== Chlorocebus sabaeus Thrombospondin 1 (THBS1) ==

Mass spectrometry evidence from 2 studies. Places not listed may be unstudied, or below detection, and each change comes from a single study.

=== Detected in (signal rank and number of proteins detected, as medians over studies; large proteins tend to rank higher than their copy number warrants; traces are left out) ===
- COS-7 cells  no. 310 of 7900 (1 study)
- Vero E6 cells  no. 2200 of 6100 (1 study)
- Vero E6 cells (Chlorocebus sabaeus with Severe acute respiratory syndrome coronavirus 2)  no. 2600 of 6100 (1 study)